## orf19.9526, Cvb1 protein in Candida albicans

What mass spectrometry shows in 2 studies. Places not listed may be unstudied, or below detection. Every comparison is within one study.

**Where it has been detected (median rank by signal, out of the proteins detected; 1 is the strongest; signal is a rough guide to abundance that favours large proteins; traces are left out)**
* cultured cells	#1700 of 3300 (1 study)
* bone marrow-derived macrophages (Mus musculus with Candida albicans)	#4600 of 9300 (1 study)

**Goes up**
* Candida albicans SC5314 cells; Spider medium vs YNB minimal medium: 2× (n=4)